== OxPC 16:0_22:5 ==

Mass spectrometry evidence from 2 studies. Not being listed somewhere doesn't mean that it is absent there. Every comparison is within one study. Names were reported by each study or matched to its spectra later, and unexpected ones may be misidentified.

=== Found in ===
liver (Mus musculus); 1 study
liver tumor (Mus musculus); 1 study

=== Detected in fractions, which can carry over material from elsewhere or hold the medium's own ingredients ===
heart, mitochondria (Mus musculus); 1 study

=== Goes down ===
SART1 knockout liver tumors vs wild type liver, at 18 months [liver tumors of male Alb-Cre mice aged 18 months vs livers of male Alb-Cre mice aged 18 months]: 3.2x (n=3)